Title: Metabolites identified across pooled tissues of Rhynchosia volubilis

Rhynchosia volubilis is a climbing legume of East Asia whose seeds are used in traditional medicine. Extracts from several of its tissues were analysed by liquid chromatography with tandem mass spectrometry, and compounds were named by matching fragment spectra to reference libraries. The result is a combined reference list for the plant rather than a comparison between tissues.

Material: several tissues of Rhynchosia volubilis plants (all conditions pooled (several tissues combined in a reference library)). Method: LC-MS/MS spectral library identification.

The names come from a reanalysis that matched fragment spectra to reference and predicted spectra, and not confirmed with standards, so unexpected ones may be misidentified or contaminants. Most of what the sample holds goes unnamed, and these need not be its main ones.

* 2-Isopropylmalic acid
* 3,4,5-Trimethoxyphenol
* 5'-Methylthioadenosine
* 6-Prenylnaringenin 4'-methyl ether
* 8-Prenylnaringenin
* Adenine
* Azelaic acid
* Dehydroascorbic acid
* Epigallocatechin
* FMN
* Glutamic acid gamma-methyl ester
* Guanosine
* Homobutein
* Isobavachromene
* Isoscoparin
* Jasmonic acid
* Loliolide
* Mucic acid
* N-Acetylphenylalanine
* N-Acetyltryptophan
* N6-Succinyladenosine
* N6-Threonylcarbamoyladenosine
* Neobavaisoflavone
* Pantothenic acid
* Phenylalanine
* Phloretin
* Phosphocholine
* Pinoresinol
* Pseudobaptigenin
* Pyridoxal
* Resveratrol
* Riboflavin
* Sinapic acid
* Tryptophan
* Vicenin 2

Many of the identified compounds are flavonoids typical of legumes, including isoflavones such as neobavaisoflavone and pseudobaptigenin, prenylated flavanones, and the flavone C-glycosides vicenin 2 and isoscoparin. The list also includes the stress hormone jasmonic acid, the lignan pinoresinol, resveratrol, and vitamins and cofactors such as riboflavin, FMN, pyridoxal and pantothenic acid. All names come from single library matches, so isomers with similar spectra cannot be ruled out.